**Clic6 (Chloride intracellular channel protein 6), Rattus norvegicus [Q811Q2]**

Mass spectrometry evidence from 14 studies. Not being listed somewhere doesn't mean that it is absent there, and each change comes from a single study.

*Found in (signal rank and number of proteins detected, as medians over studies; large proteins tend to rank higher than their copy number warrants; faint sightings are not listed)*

* neurointermediate lobe of pituitary  #1500 of 7400 (2 studies, 1400 to 1600)
* heart primordium  #2100 of 7200 (1 study)
* hippocampus  #2100 of 7300 (2 studies, 1500 to 2800)
* testis  #1800 of 3000 (4 studies, 1300 to 2100)
* cardiomyocytes  #3300 of 5500 (1 study)
* spermatocytes  #3000 of 4300 (1 study)
* submandibular gland  #3100 of 4700 (1 study)
* nucleus accumbens  #3200 of 4600 (1 study)

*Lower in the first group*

* bile acid diet (1% w/w, 10 days) vs control diet [colonic epithelial cells isolated from male Wistar Munich rats]: 1.5x (n=5)